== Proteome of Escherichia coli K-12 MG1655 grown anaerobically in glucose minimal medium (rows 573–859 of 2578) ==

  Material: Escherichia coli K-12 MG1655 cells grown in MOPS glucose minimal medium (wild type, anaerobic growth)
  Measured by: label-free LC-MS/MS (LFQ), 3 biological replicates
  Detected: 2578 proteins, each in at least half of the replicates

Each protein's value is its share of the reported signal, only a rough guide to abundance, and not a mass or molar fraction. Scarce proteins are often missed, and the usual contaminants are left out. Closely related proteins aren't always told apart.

  rodZ — 0.024%
  pepE — 0.024%
  ydjA — 0.024%
  mtnN — 0.024%
  mrp — 0.024%
  ydcL — 0.024%
  c2543 — 0.024%
  nuoF — 0.024%
  qor — 0.024%
  ivy — 0.024%
  dppD — 0.024%
  yggX — 0.024%
  dcp — 0.023%
  srmB — 0.023%
  engB — 0.023%
  yceH — 0.023%
  minE — 0.023%
  pyrH — 0.023%
  pqiB — 0.023%
  deoA — 0.023%
  cydA — 0.023%
  ybiB — 0.023%
  mrcB — 0.023%
  nusB — 0.023%
  seqA — 0.022%
  rsmH — 0.022%
  tas — 0.022%
  hdhA — 0.022%
  pspA — 0.022%
  hinT — 0.022%
  frdB — 0.022%
  rpmE2 — 0.022%
  pflA — 0.022%
  slyA — 0.022%
  agp — 0.022%
  potF — 0.022%
  c4537 — 0.022%
  frsA — 0.022%
  sseA — 0.022%
  yhhA — 0.022%
  ybjP — 0.022%
  gatD — 0.022%
  aroB — 0.022%
  speD — 0.022%
  glgP — 0.022%
  yajC — 0.021%
  hsdR — 0.021%
  ppk — 0.021%
  tgt — 0.021%
  dnaN — 0.021%
  obg — 0.021%
  nadB — 0.021%
  yjfG — 0.021%
  sdhB — 0.021%
  speE — 0.021%
  emrA — 0.021%
  lptD — 0.02%
  mtlA — 0.02%
  ycgT — 0.02%
  gpt — 0.02%
  zapG — 0.02%
  ndk — 0.02%
  usg — 0.02%
  bioD2 — 0.02%
  rob — 0.02%
  cusA — 0.02%
  yodA — 0.02%
  pitA — 0.02%
  yidA — 0.02%
  gabD — 0.02%
  lipA — 0.02%
  yrdA — 0.02%
  narL — 0.02%
  xthA — 0.02%
  fruB — 0.02%
  dld — 0.02%
  iscU — 0.02%
  ansB — 0.02%
  lpxA — 0.02%
  lexA — 0.02%
  erpA — 0.02%
  dsbC — 0.019%
  wecE — 0.019%
  moaB — 0.019%
  rnc — 0.019%
  ftsA — 0.019%
  mprA — 0.019%
  ygaM — 0.019%
  yhbL — 0.019%
  cpxR — 0.019%
  yjbJ — 0.019%
  bglX — 0.019%
  lpoA — 0.019%
  ppiC — 0.019%
  hisA — 0.019%
  dppF — 0.019%
  nagE — 0.019%
  hisH — 0.019%
  tolC — 0.019%
  glgB — 0.019%
  mnmA — 0.019%
  gabT — 0.019%
  pdxH — 0.019%
  ytfQ — 0.018%
  yciO — 0.018%
  yfcB — 0.018%
  tyrA — 0.018%
  tcyJ — 0.018%
  glnG — 0.018%
  gshA — 0.018%
  aroH — 0.018%
  yhiI — 0.018%
  yfgM — 0.018%
  yojN — 0.018%
  fabZ — 0.018%
  livG — 0.018%
  ybhC — 0.018%
  glcB — 0.018%
  nrdA — 0.018%
  tnaA — 0.018%
  yjeI — 0.018%
  murE — 0.018%
  glpX — 0.018%
  yfiA — 0.018%
  rdgC — 0.018%
  galM — 0.018%
  bglA — 0.018%
  cusB — 0.017%
  btuE — 0.017%
  fklB — 0.017%
  pssA — 0.017%
  manA — 0.017%
  hscA — 0.017%
  gpr — 0.017%, seen in 2 of 3
  lepB — 0.017%
  acuI — 0.017%
  rlmI — 0.017%
  uvrA — 0.017%
  nrdD — 0.017%
  mdtF — 0.017%
  nuoB — 0.017%
  hemX — 0.017%
  hyaA — 0.017%
  yfhM — 0.017%
  aspA — 0.016%
  ydjY — 0.016%
  znuA — 0.016%
  rapA — 0.016%
  aroC — 0.016%
  rlpA — 0.016%
  oxyR — 0.016%
  yjgR — 0.016%
  yjjV — 0.016%
  relA — 0.016%
  solA — 0.016%
  ddlA — 0.016%
  yjiH — 0.016%
  lysU — 0.016%
  yjjI — 0.016%
  rsuA — 0.016%
  eptC — 0.015%
  argF — 0.015%
  hemY — 0.015%
  tolQ — 0.015%
  tbpA — 0.015%
  menB — 0.015%
  def — 0.015%
  yccJ — 0.015%
  yejK — 0.015%
  yniC — 0.015%
  wbbI — 0.015%
  rimO — 0.015%
  cmk — 0.015%
  yjdM — 0.015%
  lpoB — 0.015%
  livF — 0.015%
  lysA — 0.015%
  aroP — 0.015%
  mnmG — 0.015%
  ycgL — 0.015%
  yajO — 0.015%
  nrfA — 0.015%
  ubiG — 0.015%
  yheS — 0.015%
  ptsP — 0.014%
  ushA — 0.014%
  kdgR — 0.014%
  gcd — 0.014%
  yfaZ — 0.014%
  rluC — 0.014%
  cobB — 0.014%
  potD — 0.014%
  tyrR — 0.014%
  ybeD — 0.014%
  ttcA — 0.014%
  thiG — 0.014%
  cspD — 0.014%
  yccU — 0.014%
  gstB — 0.014%
  yieF — 0.014%
  ybgS — 0.014%
  hflX — 0.014%
  aroD — 0.014%
  yedD — 0.014%
  epd — 0.014%
  hrpA — 0.014%
  nagD — 0.014%
  uraA — 0.014%
  ybhG — 0.014%
  yibL — 0.013%
  selA — 0.013%
  msbA — 0.013%
  priA — 0.013%
  yiiM — 0.013%
  murD — 0.013%
  tldD — 0.013%
  uvrB — 0.013%
  pcnB — 0.013%
  rdgB — 0.013%
  nuoE — 0.013%
  trmJ — 0.013%
  argP — 0.013%
  ydbK — 0.013%
  yjbR — 0.013%
  mnmE — 0.013%
  ygiF — 0.013%
  lolB — 0.013%
  thiI — 0.013%
  nadC — 0.013%
  ybiT — 0.013%
  yggL — 0.013%
  tehB — 0.013%
  c3012 — 0.013%
  narP — 0.013%
  dhaM — 0.013%
  moeA — 0.013%
  ligA — 0.013%
  alaA — 0.013%
  gss — 0.013%
  hisI — 0.013%
  pgtB — 0.013%
  yeaK — 0.013%
  bamC — 0.012%
  nagB — 0.012%
  zntA — 0.012%
  rapZ — 0.012%
  gmk — 0.012%
  gnsA — 0.012%
  nrdB — 0.012%
  curA — 0.012%
  yggN — 0.012%
  parC — 0.012%
  fruK — 0.012%
  speC — 0.012%
  gltI — 0.012%
  ugpB — 0.012%
  purK — 0.012%
  lolD — 0.012%
  mdoH — 0.012%
  rraA — 0.012%
  folP — 0.012%
  minC — 0.012%
  ynfG — 0.012%
  allR — 0.012%
  ybcJ — 0.012%
  yagU — 0.012%
  dnaJ — 0.012%
  rsmC — 0.011%
  msrC — 0.011%
  selB — 0.011%
  rsgA — 0.011%
  tdcF — 0.011%
  murC — 0.011%
  ydcS — 0.011%
  ribD — 0.011%
  spy — 0.011%
  yqjI — 0.011%
  rsmA — 0.011%
  gph — 0.011%
  yciT — 0.011%
  otsA — 0.011%
  trhP — 0.011%
  yggE — 0.011%
  rluD — 0.011%
  degP — 0.011%
  artP — 0.011%
  ygiM — 0.011%